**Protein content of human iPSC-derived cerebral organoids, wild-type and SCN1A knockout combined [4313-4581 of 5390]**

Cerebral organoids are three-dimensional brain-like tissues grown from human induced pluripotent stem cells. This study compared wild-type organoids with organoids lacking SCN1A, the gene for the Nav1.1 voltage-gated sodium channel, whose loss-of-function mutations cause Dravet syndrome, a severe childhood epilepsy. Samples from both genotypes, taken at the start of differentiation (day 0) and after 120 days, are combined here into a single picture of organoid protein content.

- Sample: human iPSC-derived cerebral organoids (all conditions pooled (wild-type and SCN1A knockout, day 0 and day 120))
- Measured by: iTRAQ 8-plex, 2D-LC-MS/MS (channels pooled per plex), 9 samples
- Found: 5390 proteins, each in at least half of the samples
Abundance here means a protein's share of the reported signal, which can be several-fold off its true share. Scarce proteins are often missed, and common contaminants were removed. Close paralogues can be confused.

Rank,Gene name,Name,Share (ppm)
4313,SLC1A4,Neutral amino acid transporter A,3.1
4314,RNF214,RING finger protein 214,3.1
4315,POFUT2,GDP-fucose protein O-fucosyltransferase 2,3.1
4316,PISD,"Phosphatidylserine decarboxylase proenzyme, mitochondrial",3.1
4317,STAM2,Signal transducing adapter molecule 2,3.1
4318,FAT3,Protocadherin Fat 3,3.1
4319,KATNA1,Katanin p60 ATPase-containing subunit A1,3.1
4320,MICOS10,MICOS complex subunit MIC10,3.1
4321,PMS1,PMS1 protein homolog 1,3.1
4322,MRPS16,Small ribosomal subunit protein bS16m,3.1
4323,STX5,Syntaxin-5,3.1
4324,SNAPIN,SNARE-associated protein Snapin,3.1
4325,BAIAP2L1,BAR/IMD domain-containing adapter protein 2-like 1,3.1
4326,CHGB,Secretogranin-1,3.1
4327,MRPS14,Small ribosomal subunit protein uS14m,3.1
4328,DCN,Decorin,3.1
4329,ASPSCR1,Tether containing UBX domain for GLUT4,3.1
4330,ITGB8,Integrin beta-8,3.1
4331,SHOC2,Leucine-rich repeat protein SHOC-2,3.1
4332,TIMELESS,Protein timeless homolog,3.1
4333,NECAP2,Adaptin ear-binding coat-associated protein 2,3.1
4334,YTHDF1,YTH domain-containing family protein 1,3.1
4335,RAB33B,Ras-related protein Rab-33B,3.1
4336,GABBR1,Gamma-aminobutyric acid type B receptor subunit 1,3.1
4337,TSPAN14,Tetraspanin-14,3.1
4338,GATC,"Glutamyl-tRNA(Gln) amidotransferase subunit C, mitochondrial",3.1
4339,MECP2,Methyl-CpG-binding protein 2,3.1
4340,CEP43,Centrosomal protein 43,3.1
4341,TMEM9,Proton-transporting V-type ATPase complex assembly regulator TMEM9,3
4342,QRSL1,"Glutamyl-tRNA(Gln) amidotransferase subunit A, mitochondrial",3
4343,RAB11FIP1,Rab11 family-interacting protein 1,3
4344,CERS6,Ceramide synthase 6,3
4345,SDK2,Protein sidekick-2,3
4346,LYRM4,LYR motif-containing protein 4,3
4347,ERCC2,General transcription and DNA repair factor IIH helicase subunit XPD,3
4348,ERGIC3,Endoplasmic reticulum-Golgi intermediate compartment protein 3,3
4349,FCGBP,IgGFc-binding protein,3
4350,TFB2M,"Dimethyladenosine transferase 2, mitochondrial",3
4351,MVB12B,Multivesicular body subunit 12B,3
4352,INPP5F,Phosphatidylinositide phosphatase SAC2,3
4353,COG6,Conserved oligomeric Golgi complex subunit 6,3
4354,PARD3,Partitioning defective 3 homolog,3
4355,INTS13,Integrator complex subunit 13,3
4356,CCZ1B/CCZ1,Vacuolar fusion protein CCZ1 homolog B,3
4357,AKT1S1,Proline-rich AKT1 substrate 1,3
4358,SLC35A4,SLC35A4 upstream open reading frame protein,3
4359,RCN3,Reticulocalbin-3,3
4360,WDR41,WD repeat-containing protein 41,3
4361,METTL1,tRNA (guanine-N(7)-)-methyltransferase,3
4362,PRMT2,Protein arginine N-methyltransferase 2,3
4363,PPT2,Lysosomal thioesterase PPT2,2.9
4364,GNE,Bifunctional UDP-N-acetylglucosamine 2-epimerase/N-acetylmannosamine kinase,2.9
4365,RAB17,Ras-related protein Rab-17,2.9
4366,COG1,Conserved oligomeric Golgi complex subunit 1,2.9
4367,GTF2H4,General transcription factor IIH subunit 4,2.9
4368,CHMP2B,Charged multivesicular body protein 2b,2.9
4369,HOOK1,Protein Hook homolog 1,2.9
4370,REEP1,Receptor expression-enhancing protein 1,2.9
4371,TIMM17A,Mitochondrial import inner membrane translocase subunit Tim17-A,2.9
4372,XXYLT1,Xyloside xylosyltransferase 1,2.9
4373,FOCAD,Focadhesin,2.9
4374,TCEAL1,Transcription elongation factor A protein-like 1,2.9
4375,NCEH1,Neutral cholesterol ester hydrolase 1,2.9
4376,NUBP1,Cytosolic Fe-S cluster assembly factor NUBP1,2.9
4377,TRAPPC1,Trafficking protein particle complex subunit 1,2.9
4378,BET1,BET1 homolog,2.9
4379,GK/GK3,Glycerol kinase,2.9
4380,SI,"Sucrase-isomaltase, intestinal",2.9
4381,ATPAF2,ATP synthase mitochondrial F1 complex assembly factor 2,2.9
4382,GRAMD1B,Protein Aster-B,2.9
4383,WASF2,Actin-binding protein WASF2,2.9
4384,GABRA3,Gamma-aminobutyric acid receptor subunit alpha-3,2.9
4385,DNAJB5,DnaJ homolog subfamily B member 5,2.9
4386,SIRT5,"NAD-dependent protein deacylase sirtuin-5, mitochondrial",2.9
4387,RASA3,Ras GTPase-activating protein 3,2.9
4388,TES,Testin,2.8
4389,MKLN1,Muskelin,2.8
4390,PLPPR3,Phospholipid phosphatase-related protein type 3,2.8
4391,ATE1,Arginyl-tRNA--protein transferase 1,2.8
4392,PML,Protein PML,2.8
4393,SUDS3,Sin3 histone deacetylase corepressor complex component SDS3,2.8
4394,SLC35B2,Adenosine 3'-phospho 5'-phosphosulfate transporter 1,2.8
4395,ATG7,Ubiquitin-like modifier-activating enzyme ATG7,2.8
4396,ALG2,"Alpha-1,3/1,6-mannosyltransferase ALG2",2.8
4397,CIAO2A,Cytosolic iron-sulfur assembly component 2A,2.8
4398,CTDSPL2,CTD small phosphatase-like protein 2,2.8
4399,PTPN2,Tyrosine-protein phosphatase non-receptor type 2,2.8
4400,DPP9,Dipeptidyl peptidase 9,2.8
4401,C1QTNF4,Complement C1q tumor necrosis factor-related protein 4,2.8
4402,THADA,tRNA (32-2'-O)-methyltransferase regulator THADA,2.8
4403,HSD17B11,Estradiol 17-beta-dehydrogenase 11,2.8
4404,TMEM222,Transmembrane protein 222,2.8
4405,FGFR1/FGFR3,Fibroblast growth factor receptor 1,2.8
4406,HIGD2A,"HIG1 domain family member 2A, mitochondrial",2.8
4407,TIMM29,Mitochondrial import inner membrane translocase subunit Tim29,2.8
4408,GRB10,Growth factor receptor-bound protein 10,2.8
4409,TSC2,Tuberin,2.8
4410,YBEY,Endoribonuclease YbeY,2.8
4411,AKAP13,A-kinase anchor protein 13,2.8
4412,DOLPP1,Dolichyldiphosphatase 1,2.8
4413,TDRKH,Tudor and KH domain-containing protein,2.8
4414,MICAL3,[F-actin]-monooxygenase MICAL3,2.8
4415,SLC30A1,Proton-coupled zinc antiporter SLC30A1,2.8
4416,COMMD4,COMM domain-containing protein 4,2.8
4417,PRKAB1,5'-AMP-activated protein kinase subunit beta-1,2.8
4418,CHST14,Carbohydrate sulfotransferase 14,2.8
4419,MED22,Mediator of RNA polymerase II transcription subunit 22,2.8
4420,MLLT11,Protein AF1q,2.8
4421,AKAP9,A-kinase anchor protein 9,2.8
4422,MICU2,"Calcium uptake protein 2, mitochondrial",2.8
4423,MTMR9,Myotubularin-related protein 9,2.8
4424,ATP2B2,Plasma membrane calcium-transporting ATPase 2,2.8
4425,MZT2A/MZT2B,Mitotic-spindle organizing protein 2A,2.7
4426,RMND1,Required for meiotic nuclear division protein 1 homolog,2.7
4427,SLC6A6,Sodium- and chloride-dependent taurine transporter,2.7
4428,FBXO44,F-box only protein 44,2.7
4429,MRPL32,Large ribosomal subunit protein bL32m,2.7
4430,BAG3,BAG family molecular chaperone regulator 3,2.7
4431,POLE,DNA polymerase epsilon catalytic subunit A,2.7
4432,NUDT4/NUDT4B,Diphosphoinositol polyphosphate phosphohydrolase 2,2.7
4433,TRIM22,E3 ubiquitin-protein ligase TRIM22,2.7
4434,LMF2,Lipase maturation factor 2,2.7
4435,OTX2,Homeobox protein OTX2,2.7
4436,MIEF1,Mitochondrial ribosome and complex I assembly factor AltMIEF1,2.7
4437,RHPN2/RHPN2P1,Rhophilin-2,2.7
4438,ABHD17B,Alpha/beta hydrolase domain-containing protein 17B,2.7
4439,SELENON,Selenoprotein N,2.7
4440,AFG2B,ATPase family gene 2 protein homolog B,2.7
4441,KLHL9/KLHL13,Kelch-like protein 9,2.7
4442,STK32C,Serine/threonine-protein kinase 32C,2.7
4443,FAM120A,Constitutive coactivator of PPAR-gamma-like protein 1,2.7
4444,PDK1,"[Pyruvate dehydrogenase (acetyl-transferring)] kinase isozyme 1, mitochondrial",2.7
4445,YIF1B,Protein YIF1B,2.7
4446,NSD1,"Histone-lysine N-methyltransferase, H3 lysine-36 specific",2.7
4447,CDKN2AIP,CDKN2A-interacting protein,2.7
4448,SYVN1,E3 ubiquitin-protein ligase synoviolin,2.7
4449,RNF40,E3 ubiquitin-protein ligase BRE1B,2.7
4450,PTDSS2,Phosphatidylserine synthase 2,2.7
4451,SCARB1,Scavenger receptor class B member 1,2.7
4452,UBAC2,Ubiquitin-associated domain-containing protein 2,2.7
4453,COQ8B,"Atypical kinase COQ8B, mitochondrial",2.6
4454,AMER2,APC membrane recruitment protein 2,2.6
4455,TRAPPC11,Trafficking protein particle complex subunit 11,2.6
4456,GRIA2,Glutamate receptor 2,2.6
4457,PALM3,Paralemmin-3,2.6
4458,SETDB1,Histone-lysine N-methyltransferase SETDB1,2.6
4459,SLC27A4,Long-chain fatty acid transport protein 4,2.6
4460,PPP1R9A,Neurabin-1,2.6
4461,FAM118B,Protein FAM118B,2.6
4462,RETSAT,"All-trans-retinol 13,14-reductase",2.6
4463,MRPL55,Large ribosomal subunit protein mL55,2.6
4464,XPNPEP3,Xaa-Pro aminopeptidase 3,2.6
4465,RBM45,RNA-binding protein 45,2.6
4466,CRELD1,Protein disulfide isomerase CRELD1,2.6
4467,OLFM1,Noelin,2.6
4468,LARP7,La-related protein 7,2.6
4469,PLPPR1,Phospholipid phosphatase-related protein type 1,2.6
4470,POMGNT2,"Protein O-linked-mannose beta-1,4-N-acetylglucosaminyltransferase 2",2.6
4471,ANO6,Anoctamin-6,2.6
4472,MED23,Mediator of RNA polymerase II transcription subunit 23,2.6
4473,GATB,"Glutamyl-tRNA(Gln) amidotransferase subunit B, mitochondrial",2.6
4474,ARL6IP4,ADP-ribosylation factor-like protein 6-interacting protein 4,2.6
4475,CD151,CD151 antigen,2.6
4476,KEAP1,Kelch-like ECH-associated protein 1,2.6
4477,PTPN12,Tyrosine-protein phosphatase non-receptor type 12,2.6
4478,SEMA3C,Semaphorin-3C,2.6
4479,WNK3,Serine/threonine-protein kinase WNK3,2.6
4480,SBF2,Myotubularin-related protein 13,2.6
4481,TBC1D17,TBC1 domain family member 17,2.6
4482,NGDN,Neuroguidin,2.6
4483,GFER,FAD-linked sulfhydryl oxidase ALR,2.6
4484,MTX3,Metaxin-3,2.6
4485,TSPO,Translocator protein,2.6
4486,ACTL6B,Actin-like protein 6B,2.6
4487,ZFP36L1,mRNA decay activator protein ZFP36L1,2.6
4488,NEMF,Ribosome quality control complex subunit NEMF,2.6
4489,TRMT11,tRNA (guanine(10)-N(2))-methyltransferase TRMT11,2.6
4490,NFXL1,NF-X1-type zinc finger protein NFXL1,2.6
4491,NRP1,Neuropilin-1,2.6
4492,FBXO21,F-box only protein 21,2.6
4493,MRPS15,Small ribosomal subunit protein uS15m,2.6
4494,NEBL,Nebulette,2.5
4495,USP8,Ubiquitin carboxyl-terminal hydrolase 8,2.5
4496,DNAJC17,DnaJ homolog subfamily C member 17,2.5
4497,KIF1B,Kinesin-like protein KIF1B,2.5
4498,DUS2,tRNA-dihydrouridine(20) synthase [NAD(P)+]-like,2.5
4499,DYNC2H1,Cytoplasmic dynein 2 heavy chain 1,2.5
4500,GFM2,"Ribosome-releasing factor 2, mitochondrial",2.5
4501,CLGN,Calmegin,2.5
4502,COG7,Conserved oligomeric Golgi complex subunit 7,2.5
4503,MKRN2,E3 ubiquitin-protein ligase makorin-2,2.5
4504,IKBIP,Inhibitor of nuclear factor kappa-B kinase-interacting protein,2.5
4505,CMSS1,Protein CMSS1,2.5
4506,MTURN,Maturin,2.5
4507,REEP6,Receptor expression-enhancing protein 6,2.5
4508,TENM2,Teneurin-2,2.5
4509,GPX7,Glutathione peroxidase 7,2.5
4510,ARHGAP5,Rho GTPase-activating protein 5,2.5
4511,VPS37C,Vacuolar protein sorting-associated protein 37C,2.5
4512,CAVIN1,Caveolae-associated protein 1,2.5
4513,IVNS1ABP,Influenza virus NS1A-binding protein,2.5
4514,UNC13B,Protein unc-13 homolog B,2.5
4515,AGTPBP1,Cytosolic carboxypeptidase 1,2.5
4516,NR2F2/NR2F1,COUP transcription factor 2,2.5
4517,TRIM27,Zinc finger protein RFP,2.5
4518,CHML,Rab proteins geranylgeranyltransferase component A 2,2.5
4519,DMAP1,DNA methyltransferase 1-associated protein 1,2.5
4520,RNGTT,mRNA-capping enzyme,2.5
4521,ACTN2,Alpha-actinin-2,2.5
4522,WDR62,WD repeat-containing protein 62,2.5
4523,COMTD1,Catechol O-methyltransferase domain-containing protein 1,2.5
4524,NMT2,Glycylpeptide N-tetradecanoyltransferase 2,2.5
4525,POGLUT2,Protein O-glucosyltransferase 2,2.5
4526,GYG2,Glycogenin-2,2.5
4527,TCF7L1,Transcription factor 7-like 1,2.5
4528,GGA1,ADP-ribosylation factor-binding protein GGA1,2.5
4529,HAUS6,HAUS augmin-like complex subunit 6,2.4
4530,JARID2,Protein Jumonji,2.4
4531,BLOC1S2,Biogenesis of lysosome-related organelles complex 1 subunit 2,2.4
4532,GTF2H2C/GTF2H2,General transcription factor IIH subunit 2-like protein,2.4
4533,MED24,Mediator of RNA polymerase II transcription subunit 24,2.4
4534,CUTC,Copper homeostasis protein cutC homolog,2.4
4535,MYOF,Myoferlin,2.4
4536,FBXO22,F-box only protein 22,2.4
4537,DGUOK,"Deoxyguanosine kinase, mitochondrial",2.4
4538,TIMM10B,Mitochondrial import inner membrane translocase subunit Tim10 B,2.4
4539,MARK1,Serine/threonine-protein kinase MARK1,2.4
4540,SHANK2,SH3 and multiple ankyrin repeat domains protein 2,2.4
4541,AS3MT,Arsenite methyltransferase,2.4
4542,WDR59,GATOR2 complex protein WDR59,2.4
4543,UAP1,UDP-N-acetylhexosamine pyrophosphorylase,2.4
4544,MYO9B,Unconventional myosin-IXb,2.4
4545,EPHB1,Ephrin type-B receptor 1,2.4
4546,SLC12A7,Solute carrier family 12 member 7,2.4
4547,GLTP,Glycolipid transfer protein,2.4
4548,EIF4ENIF1,Eukaryotic translation initiation factor 4E transporter,2.4
4549,ROMO1,Reactive oxygen species modulator 1,2.4
4550,OSGEPL1,"tRNA N6-adenosine threonylcarbamoyltransferase, mitochondrial",2.4
4551,PTS,6-pyruvoyl tetrahydrobiopterin synthase,2.4
4552,CTTNBP2NL,CTTNBP2 N-terminal-like protein,2.4
4553,UXS1,UDP-glucuronic acid decarboxylase 1,2.4
4554,POLD2,DNA polymerase delta subunit 2,2.4
4555,ZIC2,Zinc finger protein ZIC 2,2.4
4556,TMED8,Protein TMED8,2.4
4557,CDC26,Anaphase-promoting complex subunit CDC26,2.4
4558,EED,Polycomb protein EED,2.4
4559,TRAPPC6B,Trafficking protein particle complex subunit 6B,2.4
4560,PLCB4,"1-phosphatidylinositol 4,5-bisphosphate phosphodiesterase beta-4",2.4
4561,IKBKG,NF-kappa-B essential modulator,2.4
4562,ATG101,Autophagy-related protein 101,2.4
4563,FBXW11,F-box/WD repeat-containing protein 11,2.4
4564,SMAP2,Stromal membrane-associated protein 2,2.4
4565,ENPP1,Ectonucleotide pyrophosphatase/phosphodiesterase family member 1,2.4
4566,UBAP1,Ubiquitin-associated protein 1,2.4
4567,PROCR,Endothelial protein C receptor,2.4
4568,KIF23,Kinesin-like protein KIF23,2.4
4569,PAG1,Phosphoprotein associated with glycosphingolipid-enriched microdomains 1,2.3
4570,PYGM,"Glycogen phosphorylase, muscle form",2.3
4571,PRRC2B,Protein PRRC2B,2.3
4572,PDE4DIP,Myomegalin,2.3
4573,APPL2,DCC-interacting protein 13-beta,2.3
4574,ACAD11,Acyl-CoA dehydrogenase family member 11,2.3
4575,CDKN2D,Cyclin-dependent kinase 4 inhibitor D,2.3
4576,NAF1,H/ACA ribonucleoprotein complex non-core subunit NAF1,2.3
4577,EXTL2,Exostosin-like 2,2.3
4578,PCDHGB4,Protocadherin gamma-B4,2.3
4579,FABP6,Gastrotropin,2.3
4580,GPAA1,GPI-anchor transamidase component GPAA1,2.3
4581,EIF2D,Eukaryotic translation initiation factor 2D,2.3